**Metabolites in placentas of female rat pups from unexposed dams**

Placentas belonging to female pups were collected by surgery at birth from pregnant rats that received no flame retardant, then frozen and ground to powder. They serve as the reference group for a study of Firemaster 550, a commercial flame retardant mixture of brominated and organophosphate compounds given orally to other dams throughout pregnancy. Small polar metabolites were extracted and derivatized, then measured by two-dimensional gas chromatography with time-of-flight mass spectrometry.

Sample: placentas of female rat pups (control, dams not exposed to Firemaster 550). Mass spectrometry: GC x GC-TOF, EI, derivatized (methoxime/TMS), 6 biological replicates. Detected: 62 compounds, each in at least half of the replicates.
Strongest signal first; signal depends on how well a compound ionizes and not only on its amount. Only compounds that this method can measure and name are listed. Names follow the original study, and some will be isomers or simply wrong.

rank	molecule
1	Alanine
2	Phosphate
3	Proline
4	Pyroglutamic acid
5	Glycine
6	Stearic acid
7	Glutamic acid
8	Leucine
9	Succinic acid
10	Valine
11	Creatine
12	Serine
13	Lysine
14	Threonine
15	Isoleucine
16	Tyrosine
17	Glycerol
18	Phenylalanine
19	Glutamine
20	3-Hydroxybutyric acid
21	Tryptophan
22	Uracil
23	Glucose
24	Histidine
25	Aminomalonic acid
26	Citric acid
27	Malic acid
28	1,5-Anhydroglucitol
29	Fructose
30	Aspartic acid
31	Ornithine
32	N-Methylalanine
33	Benzoic acid
34	Uric acid
35	Glucose 1-phosphate
36	Enolpyruvate
37	Arachidic acid
38	N-Acetylaspartic acid
39	2-Hydroxybutyric acid
40	Guanosine
41	Urea
42	UDP-N-acetylglucosamine
43	N-Acetylgalactosamine
44	Heptadecanoic acid
45	beta-Alanine
46	Uridine
47	Cystine
48	Glycolic acid
49	4-Hydroxyproline
50	2-Oxoglutaric acid
51	Myristic acid
52	Glucose 6-phosphate
53	Linoleic acid
54	Behenic acid
55	Shikimic acid
56	Palmitoleic acid
57	MG 16:0
58	Pelargonic acid
59	Salicylic acid
60	Octadecanol
61	MG 18:0
62	Hexose 6-phosphate

Free amino acids dominate the list, led by alanine, proline and glycine, together with phosphate, creatine and succinic acid, as expected for a tissue with heavy amino acid transport to the fetus. Pyroglutamic acid can form from glutamine and glutamate during derivatization, so its level may partly reflect the method. Benzoic, salicylic and shikimic acids most likely come from the diet or gut microbes.